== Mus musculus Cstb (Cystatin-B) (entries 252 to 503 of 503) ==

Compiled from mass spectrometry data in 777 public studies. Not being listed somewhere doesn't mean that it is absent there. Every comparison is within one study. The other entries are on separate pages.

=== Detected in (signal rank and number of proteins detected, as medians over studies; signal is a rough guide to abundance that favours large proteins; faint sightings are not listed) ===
kidney tubules	#1900 of 6100 (2 studies)
quadriceps muscle	#1400 of 3100 (3 studies, 1100 to 1400)
spermatocytes	#2000 of 7000 (1 study)
gastric epithelial cells	#1600 of 4400 (1 study)
B16 cells	#1900 of 5600 (1 study)
bone marrow neutrophils	#1500 of 3700 (4 studies, 550 to 2400)
dorsal root ganglion	#2300 of 7900 (3 studies, 2200 to 2900)
MEF cells	#1800 of 5100 (1 study)
heart infarct border zone	#1400 of 2900 (1 study)
right ventricle	#1800 of 5000 (2 studies, 1500 to 2200)
extensor digitorum longus muscle	#1500 of 3400 (2 studies, 630 to 2400)
hippocampal CA pyramidal cell layer	#1600 of 3800 (1 study)
lung neutrophils	#1700 of 4000 (2 studies, 480 to 2900)
8-cell embryo	#1300 of 2400 (1 study)
LLC cells	#2000 of 5500 (1 study)
liver sinusoidal endothelial cells	#2200 of 6500 (1 study)
B16-F10 cells	#2300 of 7400 (1 study)
hippocampal slice culture	#1200 of 1800 (1 study)
mesangial cells	#1600 of 3500 (1 study)
aortic root	#1400 of 2400 (1 study)
preCFU-E bone marrow progenitors	#1800 of 4400 (1 study)
B cells	#2300 of 6800 (2 studies, 1000 to 3500)
colon epithelial cells	#2000 of 4700 (5 studies, 440 to 4400)
activated T cells	#1400 of 2300 (1 study)
cortical neurons	#2200 of 5500 (7 studies, 1500 to 3200)
glomerular endothelial cells	#1900 of 4000 (1 study)
CLU177 cells	#1900 of 4100 (1 study)
neocortex	#2100 of 5100 (1 study)
muscle satellite cells	#1500 of 2700 (1 study)
somites	#2600 of 7500 (1 study)
anterior presomitic mesoderm	#2600 of 7500 (1 study)
TtT/GF cells	#1300 of 2000 (1 study)
retinal progenitor cells	#2100 of 4700 (1 study)
posterior presomitic mesoderm	#2600 of 7400 (1 study)
tendon	#1700 of 3000 (2 studies, 1500 to 1900)
cultured hippocampal neurons	#2100 of 4400 (1 study)
fetal liver HSPCs	#1900 of 3800 (1 study)
neural stem cells	#2000 of 4000 (3 studies, 720 to 4500)
cortical astrocytes	#2600 of 6500 (1 study)
spleen B cells	#2400 of 5900 (2 studies, 1500 to 3400)
left ventricle	#2200 of 4900 (3 studies, 1500 to 2700)
prefrontal cortex	#2300 of 5100 (3 studies, 2000 to 2300)
primary neurons	#3100 of 9200 (1 study)
NSC-34 cells	#2600 of 6300 (1 study)
hippocampal graft (Homo sapiens with Mus musculus)	#2900 of 7600 (1 study)
thalamus	#3100 of 8800 (1 study)
Th17 cells	#2300 of 4600 (2 studies, 760 to 3700)
full-grown oocytes	#2100 of 3800 (2 studies, 1800 to 2300)
naive CD8+ T cells	#2300 of 4700 (2 studies, 1900 to 2700)
lineage-negative bone marrow cells	#2200 of 4000 (1 study)
head	#2600 of 5800 (1 study)
hippocampal neurons	#2900 of 7300 (2 studies, 2300 to 3600)
KPK cells	#2100 of 3700 (1 study)
Th2 cells	#2900 of 7100 (1 study)
mixed forebrain culture	#2200 of 3300 (1 study)
ventral tegmental area	#2200 of 3200 (1 study)
kidney glomerulus	#3800 of 8800 (1 study)
γδT17 cells	#3200 of 6100 (1 study)
nucleus accumbens	#3000 of 5400 (1 study)
embryo head	#3600 of 7400 (1 study)
nucleus pulposus	#2800 of 4300 (1 study)
diaphragm	#3300 of 6100 (1 study)
colon epithelium (Mus musculus with Citrobacter rodentium)	#3600 of 6300 (1 study)
spinal cord neural stem cells	#3500 of 5400 (1 study)
mini-oocytes	#4000 of 6000 (1 study)
lymph node T cells	#4400 of 7000 (1 study)

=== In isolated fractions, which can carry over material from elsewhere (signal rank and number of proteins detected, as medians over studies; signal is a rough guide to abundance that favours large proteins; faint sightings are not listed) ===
gonadal white adipocytes, culture medium	#69 of 6900 (1 study)
MIN6 cells, culture medium	#34 of 1100 (1 study)
brain microvessels, microvascular fragments	#160 of 9100 (1 study)
C2C12 cells, cytoplasm	#220 of 6900 (1 study)
bone marrow, cytoplasm	#290 of 7300 (1 study)
hepatocytes, culture medium	#130 of 1400 (1 study)
blood serum, VLDL	#110 of 960 (1 study)
pancreas, peptide fraction (molecular weight cut-off filtrate)	#82 of 510 (1 study)
9091 pancreatic cancer cells, culture medium	#200 of 2700 (1 study)
embryonic fibroblasts, culture medium	#180 of 2300 (2 studies, 140 to 230)
pancreatic cancer cells, culture medium	#210 of 2800 (1 study)
bone marrow-derived macrophages, culture medium	#140 of 1200 (1 study)
astrocytes, culture medium	#300 of 3400 (1 study)
bone marrow-derived macrophages, extracellular vesicles	#160 of 830 (1 study)
iKras PDAC cells, RNA-bound proteins (OOPS interface)	#280 of 2600 (1 study)
blood serum, LDL	#110 of 400 (1 study)
8661 pancreatic cancer cells, culture medium	#300 of 2600 (1 study)
cancer-associated fibroblasts, culture medium	#360 of 3400 (1 study)
hepatic stellate cells, cytosol	#350 of 3100 (1 study)
RAW264.7 cells, exosomes	#180 of 790 (1 study)
lung, nuclear extract	#560 of 7400 (1 study)
hippocampus, cytosol	#580 of 7800 (1 study)
MH-S cells, extracellular vesicles	#440 of 4300 (1 study)
E0771 LM2 cells, plasma membrane	#450 of 3300 (1 study)
cerebral cortex, cytosol	#720 of 8200 (1 study)
cortical neuron neurites, neurites	#550 of 4500 (1 study)
reprogrammed hepatocytes, culture medium	#340 of 1700 (1 study)
cortical cultures, culture medium (Mus musculus with Human alphaherpesvirus 1)	#430 of 2600 (1 study)
kidney, nuclear extract	#730 of 7200 (1 study)
cortical neuron soma, soma	#720 of 5800 (1 study)
iKras PDAC cells, OOPS organic phase	#490 of 2600 (1 study)
Neuro-2a cells, soluble fraction	#340 of 1300 (1 study)
lung, insoluble fraction	#480 of 2000 (1 study)
cortical cultures, culture medium	#540 of 2500 (1 study)
MC38 cells, culture medium	#460 of 1800 (1 study)
embryonic fibroblasts, cytoplasm	#490 of 2000 (1 study)
GT1-7 cells, light organelle pellet	#660 of 3500 (1 study)
lung, soluble fraction	#500 of 1900 (1 study)
bone marrow neutrophils, neutrophil extracellular traps	#850 of 4600 (1 study)
brain endothelial cells, extracellular vesicles	#910 of 4900 (1 study)
liver, membranes	#800 of 3500 (1 study)
inferior colliculus, synaptosome-enriched P2 fraction	#1000 of 4700 (1 study)
striatum, synaptosomes	#1300 of 7800 (1 study)
stem cells, chromatin	#1000 of 4300 (1 study)
embryonic stem cells, cytosol	#900 of 3300 (1 study)
bone marrow, membranes	#1400 of 8500 (1 study)
liver, cytoplasm	#1300 of 6600 (1 study)
frontal cortex, synaptosomes	#870 of 3000 (1 study)
cerebral cortex, synaptosomes	#1500 of 8100 (1 study)
embryonic stem cells, nucleus	#1100 of 4200 (1 study)
hippocampus, synaptosomes	#1600 of 8100 (1 study)
liver, nuclear extract	#1500 of 6500 (1 study)

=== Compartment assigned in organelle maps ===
cytosol	E14TG2a cells, RAW264.7 cells
actin-binding proteins	cortical neurons, primary neurons

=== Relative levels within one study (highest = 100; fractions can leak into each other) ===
lung 100, spleen 44, thymus 40, kidney 23
blastocyst 100, morula 30, late 2-cell embryo 24, 8-cell embryo 23, down to 4-cell embryo 17
cultured microglia 100, BV-2 cells 72, microglia 24
gonadal adipose tissue 100, subcutaneous white adipose tissue 95, kidney 89, large intestine 66, down to small intestine 19
sciatic nerve 100, paw skin 92, dorsal spinal cord 68, dorsal root ganglion 38
fractions of neural stem cells: cytosol 100, whole 37
fractions of 4T1 cells: motile vesicles 100, large extracellular vesicles 81, 2800 g pellet 63, blebbisomes 40, down to small extracellular vesicles 37

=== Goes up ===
3T3-L1 adipocytes differentiated in culture; Lactobacillus reuteri lysate vs untreated, day 8 of differentiation: 1.5-fold (n=4)
secreted proteins in concentrated culture supernatant of mouse 9091 pancreatic cancer cells; trametinib plus nintedanib (3 days) vs untreated: 1.7-fold (n=3)
secreted proteins in concentrated culture supernatant of mouse 9091 pancreatic cancer cells; trametinib plus nintedanib (7 days) vs untreated: 1.6-fold (n=3)
adipocyte-derived extracellular vesicles from epididymal white adipose tissue of male C57BL/6J mice, isolated by ultracentrifugation; obese vs lean mice, ultracentrifugation-isolated AdEVs: 2.7-fold (n=4)
aorta of Ldlr-deficient mice; high-fat diet vs regular chow diet, 3 months: 1.6-fold (n=4)
mouse Ba/F3 cells expressing FLT3-ITD with the insertion in the juxtamembrane domain; quizartinib (24 h) vs untreated: 1.5-fold (n=4)
blastocysts from C57BL/6J female x PWK/PhJ male mice, cultured in vitro from 8-cell embryos vs full-grown oocytes of C57BL/6J female mice; blastocyst vs full-grown oocyte: 29-fold (n=2)
single pre-implantation mouse embryos; mTOR inhibitor (5 days) vs normal E4.5: 2.9-fold (n=4)
brain of C57BL/6J mice; 4 weeks vs 1 week of age: 1.5-fold (n=9)
CD8 T cells from spleen of mice; Ant2 knockout vs wild type: quantified only in Ant2 knockout (n=5)
cultured mouse cells with wild-type ZNG1; Beng50 vs untreated, wild-type cells: 1.7-fold (n=4)
epididymal visceral white adipose tissue of mice; 8 weeks high-fat diet vs 8 weeks regular chow: 2.4-fold (n=5)
epididymal visceral white adipose tissue of mice; 4 weeks high-fat diet then 4 weeks chow vs 8 weeks regular chow: 2.9-fold (n=5)
mouse EPP2 pancreatic cancer cells with doxycycline-induced Cas9; 50 nM rapamycin (40 h) vs DMSO in control cells: 1.6-fold (n=5)
mouse EPP2 pancreatic cancer cells with doxycycline-induced Cas9; 50 nM rapamycin (40 h) vs DMSO in Ctu1 knockout cells: 1.7-fold (n=5)
mouse EPP2 pancreatic cancer cells with doxycycline-induced Cas9; 50 nM rapamycin (40 h) vs DMSO in Elp3 knockout cells: 1.6-fold (n=5)
forepaws of mice; RDEB vs wild type, 3-4 weeks old: 1.9-fold (n=3)
medium conditioned for 24 h by gonadal white adipose tissue adipocytes from high-fat-diet-fed mice; medium from Atg7 knockout adipocytes vs medium from wild type adipocytes, both on high-fat diet: 1.6-fold (n=4)
ultrapure mitochondria isolated from hearts of 17-week-old mice; Ssbp1 knockout vs control: 7.2-fold (n=5)
heart tissue of mice; heterozygous Chchd10 mutant knock-in vs wild type: 1.6-fold (n=4)
heart of mice fed regular chow or nicotinamide riboside chow; Taz knockout vs wild type, both on regular chow: 2-fold (n=6)
primary hepatocytes isolated from mouse liver, cultured; Lrrc58 siRNA A vs scramble siRNA: 1.3-fold (n=5)
neutrophils differentiated from mouse Hoxb8 cells for 4 days vs mouse Hoxb8 cell-derived progenitors, before differentiation; day 4 neutrophils vs day 0 progenitors, control cells: 3.6-fold (n=3)
immortalized adult-derived mouse microglial (IMG) cells; LPS (24 h) vs untreated, in wild type cells: 1.5-fold (n=3)
small intestinal organoids from VillinCreER T2 Cdk8 flox/flox Cdk19 knockout mice; 4-OHT-induced Cdk8 deletion (Cdk8/19 knockout) vs ethanol vehicle: 1.9-fold (n=3)
kidney of adult mice; unilateral ureteral obstruction vs sham operation: 3.8-fold (n=5)
liver of male C57BL/6 mice; CCl4 vs olive oil control: 1.6-fold (n=3)
livers of adult female mice after 24 h fasting; hepatocyte Tsc1 knockout with RagA GTP vs wild type: 1.9-fold (n=4)
liver of mice; advanced NASH (fibrotic) vs normal: 1.8-fold (n=8)
liver of Ldlr-deficient mice; high-fat diet vs regular chow diet, 6 months: 1.9-fold (n=6)
liver of mice; liver-specific Lonp1 knockout vs wild type: 1.9-fold (n=3)
cytoplasmic fraction of livers from 3-month-old C57BL/6 mice; hepatocyte-specific Atg7 knockout vs control: 8.1-fold
cytoplasmic fraction of livers from 3-month-old C57BL/6 mice; hepatocyte Atg7 knockout with p62 S351A vs control: 3.9-fold
liver of adult male mice; fast food-mimicking diet vs low-fat diet, both at 22 °C for 24 weeks: 1.7-fold (n=6)
lung of adult male C57BL/6 mice; LPS plus insulin vs saline control: 1.5-fold (n=3)
lung tissue of mice; bleomycin-induced fibrosis at day 28 vs healthy day 0: 1.7-fold (n=4)
lung tissue of mice; bleomycin vs saline, in Vcan heterozygous mice: 2.1-fold (n=3)
lung of adult C57BL/6J mice; bleomycin (21 days) vs PBS, in wild type: 1.4-fold (n=3)
mouse lung tumor-derived cells expressing Eml4-Alk variant 3; lorlatinib vs DMSO: 5.6-fold (n=4)
mouse macrophages in culture; Neisseria OMVs (50 µg/mL, 24 h) vs PBS: 1.6-fold (n=3)
cultured primary mouse mast cells; IgE and IL-33 vs untreated: 2.5-fold (n=4)
cultured primary mouse mast cells; IL-4 and IL-33 vs untreated: 2.2-fold (n=4)
cultured primary mouse mast cells; IgE, IL-4 and IL-33 vs untreated: 2.9-fold (n=4)
matrix vesicles isolated from extracellular matrix of MC3T3-E1 mouse osteoblast cultures; day 21 vs day 7 of osteogenic differentiation: 1.8-fold (n=3)
CD11b-positive microglia isolated from cerebrum of mice; APP NL-G-F knock-in vs wild type, 6 months old: 1.7-fold (n=3)
CD11b-positive microglia isolated from cerebrum of mice; APP NL-G-F knock-in vs wild type, 12 months old: 1.8-fold (n=3)
SILAC heavy-labelled mouse MIN6 insulinoma cells; lean-mouse adipocyte EVs (ultracentrifugation) vs vehicle: 1.6-fold (n=4)
neural stem cells differentiated in culture from mouse E14 embryonic stem cells; Mettl9 knockout vs wild type: 1.8-fold (n=3)
pancreatic islets of female mice; beta-cell Vps41 knockout vs floxed control: 1.5-fold (n=3)
primary hepatocytes isolated from liver of adult male C57BL/6NTac mice and 2D-cultured vs liver of adult male C57BL/6NTac mice; 24 h 2D culture of primary hepatocytes vs whole liver: 2.4-fold (n=8)
mouse RAW264.7 macrophage cell line; IFN-γ and LPS (24 h) vs untreated: 2.6-fold (n=3, technical repeats)
phagosomes isolated from RAW264.7 mouse macrophages; IFN-γ activation vs resting: 3.6-fold (n=3)
right ventricle of mice; Pkp2 conditional knockout vs control: 1.3-fold (n=5)
sciatic nerve of C57BL/6J mice; 14-week-old vs 4-week-old females: 1.7-fold (n=3)
spleen of C57BL/6J mice; 4 weeks vs 1 week of age: 1.7-fold (n=10)
subcutaneous white adipose tissue of adult male C57BL/6 mice; high-fat diet vs control diet: 1.7-fold (n=6)
superior mesenteric artery of 14-week-old mice; smooth muscle-specific LRP1 knockout vs wild type: quantified only in LRP1 knockout (n=4)
testis of 11-month-old male mice; human aromatase overexpression (AROM+) vs wild type: 2.5-fold (n=3)
testes of adult mice; Mov10l1 conditional knockout vs littermate control: 1.9-fold (n=5)
24 h urine collections from adult LRP2(fl/fl);apoE-Cre mice; proximal tubule megalin deletion vs Cre-negative control, before cardiac arrest and CPR: 6.8-fold (n=2)
visceral white adipose tissue of adult male C57BL/6 mice; high-fat diet vs control diet: 2.4-fold (n=6)
visceral white adipose tissue of adult male C57BL/6 mice; high-fat diet in low responders vs control diet: 1.5-fold (n=6)

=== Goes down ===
aorta segments of adult male Ldlr-/- mice; angiotensin II infusion vs saline: 1.6-fold (n=48)
whole aorta of Srf-floxed mice treated with tamoxifen; smooth muscle Srf knockout vs Cre-negative control: 1.9-fold (n=6)
primary B cells from mouse lymph nodes, activated in culture; LPS + IL-4 stimulation vs naive: 2.3-fold (n=3)
primary B cells from mouse lymph nodes; activated vs naive: 2.7-fold (n=3)
CD19+ B cells sorted from lymph nodes of adult C57BL/6 mice; LPS and IL-4 (24 h) vs naive: 1.7-fold (n=3)
B cells purified from lymph nodes of adult C57BL/6 mice; anti-CD40 + IL-4 (40 h) vs naive: 1.8-fold (n=3)
B cells purified from lymph nodes of adult C57BL/6 mice; anti-IgM (40 h) vs naive: 1.7-fold (n=3)
B cells purified from lymph nodes of adult C57BL/6 mice; anti-IgM + anti-CD40 (40 h) vs naive: 1.9-fold (n=3)
B cells purified from lymph nodes of adult C57BL/6 mice; anti-IgM + anti-CD40 + IL-4 (40 h) vs naive: 1.5-fold (n=3)
B cells purified from lymph nodes of adult C57BL/6 mice; anti-IgM + IL-4 (40 h) vs naive: 1.6-fold (n=3)
bronchoalveolar lavage fluid of mice; LPS (48 h) vs unchallenged, mannose receptor knockout mice: 2.7-fold
brown adipose tissue of mice; 12 weeks high-fat diet vs chow diet, in wild type: 1.3-fold (n=4)
mouse C3H10T1/2 cells; Acly shRNA knockdown vs control: 1.8-fold (n=3)
CD8+ T cells from wild-type mice; CD3/CD28 stimulation for 48 h vs not stimulated, Foxk1 knockout: 2.1-fold (n=4)
cerebellar synaptosomes of postnatal day 14 mice; Cstb knockout vs wild type: 42-fold (n=5)
EpCAM+ colonic epithelial cells sorted from distal colon of C57BL/6 mice; wild-type C. rodentium-attached cells (6 dpi) vs uninfected: 3-fold (n=3)
EpCAM+ colonic epithelial cells sorted from distal colon of C57BL/6 mice; CRM12 C. rodentium-attached cells (6 dpi) vs uninfected: 2.7-fold (n=3)
EpCAM+ colonic epithelial cells sorted from distal colon of C57BL/6 mice; C. rodentium-attached vs non-attached cells, wild-type infection at 6 dpi: 1.5-fold (n=3)
EpCAM+ colonic epithelial cells sorted from distal colon of C57BL/6 mice; C. rodentium-attached vs non-attached cells, CRM12 infection at 6 dpi: 1.4-fold (n=3)
mouse embryonic fibroblasts and early iPSC colonies during reprogramming with Yamanaka factors; CYLD-deficient vs wild-type, day 3 of reprogramming: 2.9-fold (n=3)
mouse embryonic fibroblasts and early iPSC colonies during reprogramming with Yamanaka factors; CYLD-deficient vs wild-type, day 4 of reprogramming: 4.2-fold (n=3)
conditioned Opti-MEM medium (secretome) of doxycycline-induced Cas9 mouse embryonic fibroblasts; Dmxl1 and Dmxl2 double knockout vs control sgRNA: 2.5-fold (n=5)
mouse embryonic stem cells (E14TG2a) differentiated towards epiblast-like cells; 48 h of epiblast-like cell induction vs untreated: 1.6-fold (n=4)
mouse embryonic stem cells (E14TG2a) differentiated towards epiblast-like cells; 72 h of epiblast-like cell induction vs untreated: 2.2-fold (n=4)
mouse E14Tg2a embryonic stem cells; serum/LIF steady state vs 2iL ground state: 4.1-fold (n=3)
mouse E14Tg2a embryonic stem cells; 2iL to serum/LIF for 1 day vs 2iL: 2-fold (n=3)
mouse E14Tg2a embryonic stem cells; 2iL to serum/LIF for 3 days vs 2iL: 2.6-fold (n=3)
mouse E14Tg2a embryonic stem cells; 2iL to serum/LIF for 7 days vs 2iL: 3.1-fold (n=3)
epiblast-like cells differentiated for 48 h from mouse J1 embryonic stem cells vs naive mouse J1 embryonic stem cells cultured in 2i/LIF; epiblast-like cells (48 h differentiation) vs naive embryonic stem cells, both wild type: 1.7-fold (n=3)
femoral diaphysis of C57BL/6J mice flown on the International Space Station; microgravity vs artificial 1 g, both during spaceflight: 2-fold (n=5)
mouse embryonic stem cell-derived gastruloids; 120 h vs 0 h: 1.6-fold (n=3)
intestinal epithelial cells isolated from the colon of mice; wild-type Citrobacter rodentium infection vs uninfected: 1.9-fold (n=2)
liver of male C57BL/6 mice; NPLC0393 vs no NPLC0393, both with CCl4: 1.4-fold (n=3)
cytoplasmic fraction of livers from 3-month-old C57BL/6 mice; p62 S351A knock-in vs p62 wild type, both with hepatocyte Atg7 knockout: 2.1-fold
cytoplasmic fraction of livers from 3-month-old C57BL/6 mice; p62 T352A knock-in vs p62 wild type, both with hepatocyte Atg7 knockout: 5.6-fold
mouse MH22a hepatoma cells; tirapazamine-resistant subline (kept in 5 µM tirapazamine) vs parental line: 1.4-fold (n=3)
oocyte-like cells (mini-oocytes) induced in culture from mouse embryonic stem cells vs fully grown oocytes collected from ovaries of mice; 4F mini-oocytes (day 21) vs in vivo fully grown oocytes: 4.4-fold (n=3)
naive CD4+ T cells purified from spleens of mice; 24 h activation with anti-CD3/CD28 vs resting, young mice: 1.9-fold (n=3)
oocytes isolated from mouse ovaries; postnatal day 15 vs day 10: 4.3-fold (n=6)
sorted male germ cells from mouse testis; zygotene vs leptotene spermatocytes: 1.8-fold (n=3)
sorted male germ cells from mouse testis; early diplotene vs late pachytene spermatocytes: 2.4-fold (n=3)

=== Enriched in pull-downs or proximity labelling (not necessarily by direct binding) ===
anti-GR ChIP pull-downs from mouse embryonic fibroblasts; anti-GR pull-down vs IgG pull-down, in wild-type cells: quantified only in wild-type GR (n=3)
streptavidin pull-downs from mouse N2a cells stably expressing myc-APEX2-CCNF; APEX2-CCNF biotinylation with biotin-phenol vs without biotin-phenol: 3-fold (n=3)

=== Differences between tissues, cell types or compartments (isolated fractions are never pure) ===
extracellular vesicles from mouse 4T1 breast cancer cells; MoVes vs small EVs: 3-fold higher (n=3)
Mus musculus; isolated brain endothelial cells vs full brain tissue: 1.6-fold lower (n=4)
Mus musculus; GFP-positive interneurons vs GFP-negative cells, both sham: 2.4-fold lower (n=6)
Mus musculus; cTECs vs mTECs: 2-fold higher (n=3)
Mus musculus; dorsal spinal cord vs dorsal root ganglia: 1.8-fold higher (n=6)
FACS-sorted cells from mouse embryonic stem cell-derived gastruloids; BFP-positive vs reporter-negative cells: 2.8-fold higher (n=3)
FACS-sorted cells from mouse embryonic stem cell-derived gastruloids; RFP-positive vs reporter-negative cells: 2.4-fold higher (n=3)
Mus musculus; kidney vs brain: 1.6-fold higher (n=2)
Mus musculus nuclear extract; kidney vs liver, ZT4: 2.8-fold higher (n=3)
Mus musculus nuclear extract; kidney vs liver, ZT7: 2.5-fold higher (n=3)
Mus musculus; abscess vs cortex, 4 days post infection: 2.1-fold higher (n=3)
Mus musculus; liver vs brain: 1.5-fold higher (n=2)
Mus musculus; lung vs kidney: 3.6-fold higher (n=3)
Mus musculus nuclear extract; lung vs liver, ZT7: 3.8-fold higher (n=3)
mouse neural stem cells; nucleus vs whole cell input: quantified only in whole cell input (n=4)
mouse neural stem cells; nucleus vs cytosol: quantified only in cytosol (n=4)
Mus musculus; pDC vs cDC2: 4.1-fold higher (n=4)
Mus musculus; epithelial cell-enriched fraction vs whole jejunum tissue: 1.6-fold lower (n=9)

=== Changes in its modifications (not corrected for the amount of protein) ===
Y97 phosphorylation (Q62426): mouse NMuMG mammary epithelial cells stably expressing the indicated construct; Fgfr2 lacking exon 18 overexpression vs GFP: quantified only in Fgfr2-dE18 (n=4)
Y97 phosphorylation (Q62426): mouse NMuMG mammary epithelial cells stably expressing the indicated construct; Fgfr2 lacking exon 18 fused to Bicc1 vs full-length Fgfr2 fused to Bicc1: 1.7-fold higher (n=3)